Gallus gallus ARID4A – ARID domain-containing protein

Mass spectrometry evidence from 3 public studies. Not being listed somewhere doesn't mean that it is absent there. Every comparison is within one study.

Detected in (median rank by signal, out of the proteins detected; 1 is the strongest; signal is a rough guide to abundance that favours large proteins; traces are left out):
- bursa of Fabricius (Gallus gallus with Reticuloendotheliosis virus) [rank 2400 of 5600 (1 study)]
- DT40 cells [rank 3300 of 6100 (1 study)]

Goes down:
- day 6 vs day 1 of chondrogenic culture — chondrogenic micromass cultures from chicken embryonic limb bud chondroprogenitor cells — quantified only in Day 1 (n=3)